## LAMA2, Uncharacterized protein, Cavia porcellus

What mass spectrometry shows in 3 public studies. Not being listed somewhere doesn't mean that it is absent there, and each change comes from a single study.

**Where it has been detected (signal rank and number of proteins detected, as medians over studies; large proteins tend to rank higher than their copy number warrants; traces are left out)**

- sclera: #330 of 6100 (1 study)
- cochlea: #190 of 1300 (1 study)
- choroid: #500 of 6700 (1 study)

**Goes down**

- left ventricle free wall of guinea pig hearts; aortic constriction plus isoproterenol heart failure vs sham control: 1.5x (n=4)